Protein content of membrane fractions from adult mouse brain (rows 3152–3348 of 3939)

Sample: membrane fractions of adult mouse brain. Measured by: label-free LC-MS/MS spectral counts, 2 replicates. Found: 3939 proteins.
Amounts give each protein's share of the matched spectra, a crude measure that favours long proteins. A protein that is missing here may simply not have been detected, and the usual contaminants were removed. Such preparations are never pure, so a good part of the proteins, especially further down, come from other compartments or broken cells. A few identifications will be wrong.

* Cdk18, Cyclin-dependent kinase 18	41 ppm
* Slitrk2, SLIT and NTRK-like protein 2	41 ppm, usual location: membrane and cell membrane
* Fam163b, Protein FAM163B	41 ppm, usual location: membrane
* TSPAN14, Tetraspanin-14	41 ppm, usual location: cell membrane
* Phaf1, Phagosome assembly factor 1	41 ppm, usual location: cytoplasm and preautophagosomal structure
* Cldn10, Claudin-10	41 ppm, usual location: cell junction and tight junction
* Adrm1, Proteasomal ubiquitin receptor ADRM1	41 ppm, usual location: cytoplasm and nucleus
* Sntb1, Beta-1-syntrophin	41 ppm, usual location: cell membrane and sarcolemma
* Lamtor2, Ragulator complex protein LAMTOR2	41 ppm, usual location: late endosome membrane and lysosome
* Sco2, Protein SCO2 homolog, mitochondrial	41 ppm, usual location: mitochondrion
* Snap29, Synaptosomal-associated protein 29	41 ppm, usual location: cytoplasm and Golgi
* Igdcc4, Immunoglobulin superfamily DCC subclass member 4	41 ppm, usual location: cell membrane
* Zfpl1, Zinc finger protein-like 1	41 ppm, usual location: Golgi
* Stx17, Syntaxin-17	41 ppm, usual location: endoplasmic reticulum and smooth endoplasmic reticulum membrane
* Nubpl, Iron-sulfur cluster transfer protein NUBPL	41 ppm, usual location: mitochondrion
* Golt1b, Vesicle transport protein GOT1B	41 ppm, usual location: Golgi
* Vta1, Vacuolar protein sorting-associated protein VTA1 homolog	41 ppm, usual location: cytoplasm and endosome membrane
* Mrps5, Small ribosomal subunit protein uS5m	41 ppm, usual location: mitochondrion
* RPL38, Large ribosomal subunit protein eL38	41 ppm, usual location: cytoplasm
* Fgg, Fibrinogen gamma chain	41 ppm, usual location: secreted
* Agfg2, Arf-GAP domain and FG repeat-containing protein 2	41 ppm
* S1pr1, Sphingosine 1-phosphate receptor 1	41 ppm, usual location: cell membrane and endosome
* Cdh20, Cadherin-20	41 ppm, usual location: cell membrane
* Cdk16, Cyclin-dependent kinase 16	41 ppm, usual location: cytoplasm and cytoplasmic vesicle
* Cx3cl1, Fractalkine	41 ppm, usual location: cell membrane and secreted
* Rab33b, Ras-related protein Rab-33B	41 ppm, usual location: Golgi and preautophagosomal structure membrane
* SYNGR1, Synaptogyrin-1	41 ppm, usual location: cytoplasmic vesicle and secretory vesicle
* Rab22a, Ras-related protein Rab-22A	41 ppm, usual location: endosome membrane and cell membrane
* Tbc1d9b, TBC1 domain family member 9B	41 ppm, usual location: membrane
* Xpnpep1, Xaa-Pro aminopeptidase 1	41 ppm, usual location: cytoplasm
* Blmh, Bleomycin hydrolase	41 ppm, usual location: cytoplasm and cytoplasmic granule
* Plin4, Perilipin-4	41 ppm, usual location: cell membrane and cytoplasm
* Arf5, ADP-ribosylation factor 5	41 ppm, usual location: Golgi and cytoplasm
* Dipk1b, Divergent protein kinase domain 1B	41 ppm, usual location: endoplasmic reticulum
* Pxk, PX domain-containing protein kinase-like protein	41 ppm, usual location: cytoplasm and cell membrane
* UBL3, Ubiquitin-like protein 3	41 ppm, usual location: cell membrane
* Acvr1, Activin receptor type-1	41 ppm, usual location: membrane
* Pip4p1, Type 1 phosphatidylinositol 4,5-bisphosphate 4-phosphatase	41 ppm, usual location: late endosome membrane and lysosome
* Emc10, ER membrane protein complex subunit 10	41 ppm, usual location: secreted and endoplasmic reticulum
* Tmem165, Putative divalent cation/proton antiporter TMEM165	41 ppm, usual location: Golgi
* TSN, Translin	41 ppm, usual location: cytoplasm and nucleus
* Fdft1, Squalene synthase	41 ppm, usual location: endoplasmic reticulum
* TP53BP2, Apoptosis-stimulating of p53 protein 2	41 ppm, usual location: cytoplasm and perinuclear region
* Acyp1, Acylphosphatase-1	41 ppm
* Kndc1, Kinase non-catalytic C-lobe domain-containing protein 1	41 ppm, usual location: cell projection and dendrite
* Ddr1, Epithelial discoidin domain-containing receptor 1	41 ppm, usual location: cell membrane
* Mrps6, Small ribosomal subunit protein bS6m	41 ppm, usual location: mitochondrion
* Mcf2l, Guanine nucleotide exchange factor DBS	41 ppm, usual location: cytoplasm and cell membrane
* Rgs12, Regulator of G-protein signaling 12	41 ppm, usual location: nucleus and cytoplasm
* PPP6C, Serine/threonine-protein phosphatase 6 catalytic subunit	41 ppm, usual location: mitochondrion and cytoplasm
* Kpna3, Importin subunit alpha-4	41 ppm, usual location: cytoplasm and nucleus
* Hscb, Iron-sulfur cluster co-chaperone protein HscB	41 ppm, usual location: cytoplasm and mitochondrion
* Slc6a15, Sodium-dependent neutral amino acid transporter B(0)AT2	41 ppm, usual location: membrane
* Neto1, Neuropilin and tolloid-like protein 1	41 ppm, usual location: membrane and postsynaptic density membrane
* Gpc6, Glypican-6	41 ppm, usual location: cell membrane and secreted
* Ola1, Obg-like ATPase 1	41 ppm, usual location: cytoplasm and nucleus
* Ankrd63, Ankyrin repeat domain-containing protein 63	41 ppm
* Tbc1d17, TBC1 domain family member 17	41 ppm, usual location: cytoplasmic vesicle and autophagosome
* Upf2, Regulator of nonsense transcripts 2	41 ppm, usual location: cytoplasm and perinuclear region
* Scap, Sterol regulatory element-binding protein cleavage-activating protein	41 ppm, usual location: endoplasmic reticulum and Golgi
* Tmem11, Transmembrane protein 11, mitochondrial	41 ppm, usual location: mitochondrion
* Slc6a8, Sodium- and chloride-dependent creatine transporter 1	41 ppm, usual location: cell membrane and apical cell membrane
* Rspry1, RING finger and SPRY domain-containing protein 1	41 ppm, usual location: secreted
* Tspan9, Tetraspanin-9	41 ppm, usual location: membrane
* Vps29, Vacuolar protein sorting-associated protein 29	41 ppm, usual location: cytoplasm and membrane
* RPS25, Small ribosomal subunit protein eS25	41 ppm, usual location: cytoplasm
* Paqr9, Membrane progesterone receptor epsilon	41 ppm, usual location: cell membrane
* Napepld, N-acyl-phosphatidylethanolamine-hydrolyzing phospholipase D	41 ppm, usual location: Golgi and early endosome membrane
* Atpaf1, ATP synthase mitochondrial F1 complex assembly factor 1	41 ppm, usual location: mitochondrion
* Tp53i11, Tumor protein p53-inducible protein 11	41 ppm, usual location: membrane
* Xkr6, XK-related protein 6	41 ppm, usual location: cell membrane
* Tlcd3b, Ceramide synthase	41 ppm, usual location: Golgi and endoplasmic reticulum
* Ndel1, Nuclear distribution protein nudE-like 1	41 ppm, usual location: cytoplasm and cytoskeleton
* Rbmxl1/Rbmxrtl/Rbmx, RNA binding motif protein, X-linked-like-1	41 ppm, usual location: nucleus
* Prkaa2, 5'-AMP-activated protein kinase catalytic subunit alpha-2	40 ppm, usual location: cytoplasm and nucleus
* Cdh9, Cadherin-9	40 ppm, usual location: cell membrane
* Syt5, Synaptotagmin-5	40 ppm, usual location: cytoplasmic vesicle and secretory vesicle
* HMGB1, High mobility group protein B1	40 ppm, usual location: nucleus and chromosome
* Asah2, Neutral ceramidase	40 ppm, usual location: cell membrane and membrane raft
* Abhd17c, Alpha/beta hydrolase domain-containing protein 17C	40 ppm, usual location: recycling endosome membrane and cell projection
* Slco3a1, Solute carrier organic anion transporter family member 3A1	40 ppm, usual location: basolateral cell membrane and apical cell membrane
* Pip5k1a, Phosphatidylinositol 4-phosphate 5-kinase type-1 alpha	40 ppm, usual location: cell membrane and cytoplasm
* Rnf14, E3 ubiquitin-protein ligase RNF14	40 ppm, usual location: cytoplasm and nucleus
* Vps35l, VPS35 endosomal protein-sorting factor-like	40 ppm, usual location: membrane and endosome
* Enoph1, Enolase-phosphatase E1	40 ppm, usual location: cytoplasm and nucleus
* Cd44, CD44 antigen	40 ppm, usual location: cell membrane and cell projection
* Cst3, Cystatin-C	40 ppm, usual location: secreted
* Elp2, Elongator complex protein 2	40 ppm, usual location: cytoplasm and nucleus
* S100a16, Protein S100-A16	40 ppm, usual location: nucleus and nucleolus
* Plscr3, Phospholipid scramblase 3	40 ppm, usual location: mitochondrion and nucleus
* Nectin3, Nectin-3	40 ppm, usual location: cell membrane and postsynaptic cell membrane
* Nt5c, 5'(3')-deoxyribonucleotidase, cytosolic type	40 ppm, usual location: cytoplasm
* Tmub1, Transmembrane and ubiquitin-like domain-containing protein 1	40 ppm, usual location: membrane and postsynaptic cell membrane
* Lrfn5, Leucine-rich repeat and fibronectin type-III domain-containing protein 5	40 ppm, usual location: membrane
* Srr, Serine racemase	40 ppm
* Lclat1, Lysocardiolipin acyltransferase 1	40 ppm, usual location: endoplasmic reticulum
* Selenbp1, Methanethiol oxidase	40 ppm, usual location: nucleus and cytoplasm
* Golga7, Golgin subfamily A member 7	40 ppm, usual location: Golgi
* Fhl1, Four and a half LIM domains protein 1	40 ppm, usual location: cytoplasm and nucleus
* Prr7, Proline-rich protein 7	40 ppm, usual location: cell membrane and postsynaptic cell membrane
* GOLGA7B, Golgin subfamily A member 7B	40 ppm, usual location: cell membrane and Golgi
* ARCN1, Coatomer subunit delta	40 ppm, usual location: cytoplasm and Golgi
* GMFB, Glia maturation factor beta	40 ppm
* Gfer, FAD-linked sulfhydryl oxidase ALR	40 ppm, usual location: mitochondrion
* Frs3, Fibroblast growth factor receptor substrate 3	40 ppm, usual location: membrane
* Atat1, Alpha-tubulin N-acetyltransferase 1	40 ppm, usual location: cytoplasm and membrane
* Pigk, GPI-anchor transamidase	40 ppm, usual location: endoplasmic reticulum
* Nck2, Cytoplasmic protein NCK2	40 ppm, usual location: cytoplasm and endoplasmic reticulum
* Sbds, Ribosome maturation protein SBDS	40 ppm, usual location: cytoplasm and nucleus
* Dgkq, Diacylglycerol kinase theta	40 ppm, usual location: cytoplasm and cytosol
* Dhx36, ATP-dependent DNA/RNA helicase DHX36	40 ppm, usual location: nucleus and cytoplasm
* Chrm3, Muscarinic acetylcholine receptor M3	40 ppm, usual location: cell membrane and postsynaptic cell membrane
* Olfm2, Noelin-2	39 ppm, usual location: secreted and synapse
* Ankrd17, Ankyrin repeat domain-containing protein 17	35 ppm, usual location: cytoplasm and nucleus
* Kiaa0319, Dyslexia-associated protein KIAA0319 homolog	35 ppm, usual location: cell membrane and early endosome membrane
* Poglut1, Protein O-glucosyltransferase 1	35 ppm, usual location: endoplasmic reticulum
* Armcx3, Armadillo repeat-containing X-linked protein 3	34 ppm, usual location: mitochondrion and cytoplasm
* Atp13a3, Polyamine-transporting ATPase 13A3	34 ppm, usual location: recycling endosome membrane and early endosome membrane
* Prkg2, cGMP-dependent protein kinase 2	34 ppm, usual location: apical cell membrane and cell membrane
* Mief1, Mitochondrial dynamics protein MID51	34 ppm, usual location: mitochondrion
* Tmem240, Transmembrane protein 240	34 ppm, usual location: synapse and cell membrane
* Timm8b, Mitochondrial import inner membrane translocase subunit Tim8 B	34 ppm, usual location: mitochondrion
* Spire1, Protein spire homolog 1	34 ppm, usual location: cytoplasm and cytoskeleton
* LARGE1, Xylosyl- and glucuronyltransferase LARGE1	34 ppm, usual location: Golgi
* Cnn3, Calponin-3	34 ppm
* Ube3c, Ubiquitin-protein ligase E3C	34 ppm
* Tmem175, Endosomal/lysosomal proton channel TMEM175	34 ppm, usual location: endosome membrane and lysosome
* Gng4, Guanine nucleotide-binding protein G(I)/G(S)/G(O) subunit gamma-4	34 ppm, usual location: cell membrane
* Mrpl23, Large ribosomal subunit protein uL23m	34 ppm, usual location: mitochondrion
* Rtn4rl1, Reticulon-4 receptor-like 1	34 ppm, usual location: cell membrane and membrane raft
* Emc4, ER membrane protein complex subunit 4	34 ppm, usual location: endoplasmic reticulum
* Abcf1, ATP-binding cassette sub-family F member 1	34 ppm, usual location: cytoplasm and nucleus
* KIF3C, Kinesin-like protein KIF3C	34 ppm, usual location: cytoplasm and cytoskeleton
* Zer1, Protein zer-1 homolog	34 ppm
* Scn3b, Sodium channel regulatory subunit beta-3	34 ppm, usual location: cell membrane
* Eif3i, Eukaryotic translation initiation factor 3 subunit I	34 ppm, usual location: cytoplasm
* Lss, Lanosterol synthase	34 ppm, usual location: endoplasmic reticulum
* Rab9b, Ras-related protein Rab-9B	34 ppm, usual location: cell membrane and cytoplasmic vesicle
* Timm17a, Mitochondrial import inner membrane translocase subunit Tim17-A	34 ppm, usual location: mitochondrion
* Plppr1, Phospholipid phosphatase-related protein type 1	34 ppm, usual location: cell membrane and cell projection
* Cept1, Choline/ethanolaminephosphotransferase 1	34 ppm, usual location: endoplasmic reticulum and nucleus
* Pfdn2, Prefoldin subunit 2	34 ppm, usual location: nucleus and cytoplasm
* Dglucy, D-glutamate cyclase, mitochondrial	34 ppm, usual location: mitochondrion
* Pgbd5, PiggyBac transposable element-derived protein 5	34 ppm, usual location: nucleus
* Pkn1, Serine/threonine-protein kinase N1	34 ppm, usual location: cytoplasm and nucleus
* Mmgt1, ER membrane protein complex subunit 5	34 ppm, usual location: endoplasmic reticulum and Golgi
* Coq3, Ubiquinone biosynthesis O-methyltransferase, mitochondrial	34 ppm, usual location: mitochondrion
* Ca8, Carbonic anhydrase-related protein	34 ppm
* Tmem256, Transmembrane protein 256	34 ppm, usual location: membrane
* Gpr89, Golgi pH regulator	34 ppm, usual location: Golgi
* Mrpl24, Large ribosomal subunit protein uL24m	34 ppm, usual location: mitochondrion
* Ghdc, GH3 domain-containing protein	34 ppm, usual location: endoplasmic reticulum and nucleus
* Fam210b, Protein FAM210B, mitochondrial	34 ppm, usual location: mitochondrion
* Iscu, Iron-sulfur cluster assembly enzyme ISCU	34 ppm, usual location: mitochondrion
* Ctps2, CTP synthase 2	34 ppm
* Serpina3k, Serine protease inhibitor A3K	34 ppm, usual location: secreted
* Mrpl43, Large ribosomal subunit protein mL43	34 ppm, usual location: mitochondrion
* Msra, Mitochondrial peptide methionine sulfoxide reductase	34 ppm, usual location: mitochondrion and cytoplasm
* Rab9a, Ras-related protein Rab-9A	34 ppm, usual location: cell membrane and endoplasmic reticulum
* Txn, Thioredoxin	34 ppm, usual location: nucleus and cytoplasm
* UBE2M, NEDD8-conjugating enzyme Ubc12	34 ppm
* Mydgf, Myeloid-derived growth factor	34 ppm, usual location: secreted and endoplasmic reticulum
* Adk, Adenosine kinase	34 ppm, usual location: nucleus and cytoplasm
* Plpp1, Phospholipid phosphatase 1	34 ppm, usual location: cell membrane and apical cell membrane
* Adprh, ADP-ribosylhydrolase ARH1	34 ppm
* Pxmp2, Peroxisomal membrane protein 2	34 ppm, usual location: peroxisome
* Sugt1, Protein SGT1 homolog	34 ppm, usual location: cytoplasm and nucleus
* GMPR, GMP reductase 1	34 ppm
* Coq5, 2-methoxy-6-polyprenyl-1,4-benzoquinol methylase, mitochondrial	34 ppm, usual location: mitochondrion
* Ptprk, Receptor-type tyrosine-protein phosphatase kappa	34 ppm, usual location: membrane
* KDELR1, ER lumen protein-retaining receptor 1	34 ppm, usual location: Golgi and cytoplasmic vesicle
* Fkbp1a, Peptidyl-prolyl cis-trans isomerase FKBP1A	34 ppm, usual location: cytoplasm and cytosol
* Tpd52l2, Tumor protein D54	34 ppm
* Aqp1, Aquaporin-1	34 ppm, usual location: cell membrane
* Pcsk1, Neuroendocrine convertase 1	34 ppm, usual location: cytoplasmic vesicle and secretory vesicle
* Slco1c1, Solute carrier organic anion transporter family member 1C1	34 ppm, usual location: cell membrane
* Sfxn4, Sideroflexin-4	34 ppm, usual location: mitochondrion
* Fut9, 4-galactosyl-N-acetylglucosaminide 3-alpha-L-fucosyltransferase 9	34 ppm, usual location: Golgi
* Ptges3, Prostaglandin E synthase 3	34 ppm, usual location: cytoplasm
* Decr2, Peroxisomal 2,4-dienoyl-CoA reductase [(3E)-enoyl-CoA-producing]	34 ppm, usual location: peroxisome
* Adam9, Disintegrin and metalloproteinase domain-containing protein 9	34 ppm, usual location: cell membrane
* Ruvbl2, RuvB-like 2	34 ppm, usual location: nucleus and nucleoplasm
* Gab1, GRB2-associated-binding protein 1	34 ppm
* Rnmt, mRNA cap guanine-N(7) methyltransferase	34 ppm, usual location: nucleus
* Slc25a35, Solute carrier family 25 member 35	34 ppm, usual location: mitochondrion
* Rhof, Rho-related GTP-binding protein RhoF	34 ppm, usual location: cell membrane and cytoplasm
* Cmtm4, CKLF-like MARVEL transmembrane domain-containing protein 4	34 ppm, usual location: membrane
* Dguok, Deoxyguanosine kinase, mitochondrial	34 ppm, usual location: mitochondrion and cytoplasm
* Maco1, Macoilin	34 ppm, usual location: rough endoplasmic reticulum membrane and nucleus
* Mrpl2, Large ribosomal subunit protein uL2m	34 ppm, usual location: mitochondrion
* Pitpnc1, Cytoplasmic phosphatidylinositol transfer protein 1	34 ppm, usual location: cytoplasm and nucleus
* Hgsnat, Heparan-alpha-glucosaminide N-acetyltransferase	34 ppm, usual location: lysosome
* Sirt3, NAD-dependent protein deacetylase sirtuin-3	34 ppm, usual location: mitochondrion and cytoplasm
* Alg11, GDP-Man:Man(3)GlcNAc(2)-PP-Dol alpha-1,2-mannosyltransferase	34 ppm, usual location: endoplasmic reticulum
* Cybc1, Cytochrome b-245 chaperone 1	34 ppm, usual location: endoplasmic reticulum
* Mboat2, Membrane-bound glycerophospholipid O-acyltransferase 2	34 ppm, usual location: endoplasmic reticulum
* Ppp6r2, Serine/threonine-protein phosphatase 6 regulatory subunit 2	34 ppm, usual location: cytoplasm